Title: AOC2 (Amine oxidase [copper-containing] 2) in Homo sapiens

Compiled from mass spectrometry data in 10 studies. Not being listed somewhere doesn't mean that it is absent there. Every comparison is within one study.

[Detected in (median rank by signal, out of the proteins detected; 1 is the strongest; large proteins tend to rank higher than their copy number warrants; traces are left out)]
  outer annulus fibrosus | no. 270 of 1500 (1 study)
  urinary bladder | no. 680 of 4600 (1 study)
  iPSC-derived neural stem cells (Homo sapiens with Zika virus) | no. 600 of 1500 (1 study)
  inner annulus fibrosus | no. 640 of 970 (1 study)
  iPSC-derived neural stem cells (Homo sapiens with Dengue virus) | no. 940 of 1500 (1 study)
  kidney tubules | no. 1900 of 5000 (1 study)
  articular chondrocytes | no. 4300 of 7200 (1 study)
  cultured adipocytes | no. 4100 of 6000 (1 study)

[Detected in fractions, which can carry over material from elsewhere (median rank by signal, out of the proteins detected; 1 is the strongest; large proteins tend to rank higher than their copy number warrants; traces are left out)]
  lung, extracellular vesicles | no. 15 of 1800 (1 study)

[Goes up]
  adipocytes differentiated in culture from stromal vascular fraction cells of human subcutaneous adipose tissue; rosiglitazone vs solvent control: 19-fold (n=7)
  human SW1222 colorectal cancer cells; hypoxia vs normoxia, both at pH 6.4: 2.5-fold (n=3)

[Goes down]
  in vitro differentiated human SGBS adipocytes; 10 µM TBBPA vs DMSO (8 days): 1.7-fold (n=4)
  in vitro differentiated human SGBS adipocytes; 10 µM TCBPA vs DMSO (8 days): 2.4-fold (n=4)